Protein quiver (Dmel\CG6329), Drosophila melanogaster

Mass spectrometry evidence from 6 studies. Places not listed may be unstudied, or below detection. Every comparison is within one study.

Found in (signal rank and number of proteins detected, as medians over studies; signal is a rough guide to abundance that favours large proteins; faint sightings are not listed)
head  #610 of 5100 (2 studies, 440 to 780)
whole body  #600 of 4300 (2 studies)

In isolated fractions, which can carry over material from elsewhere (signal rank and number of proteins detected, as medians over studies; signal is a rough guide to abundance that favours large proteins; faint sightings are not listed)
brain, mitochondria  #180 of 2000 (1 study)

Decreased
P. entomophila infection (16 h) vs uninfected — dissected guts of adult male Drosophila melanogaster — 1.9× (n=5)
P. entomophila infection (16 h) vs uninfected — dissected guts of adult female Drosophila melanogaster — 2× (n=5)
salm knockdown vs wild type — indirect flight muscles of adult Drosophila melanogaster — 2.2× (n=2)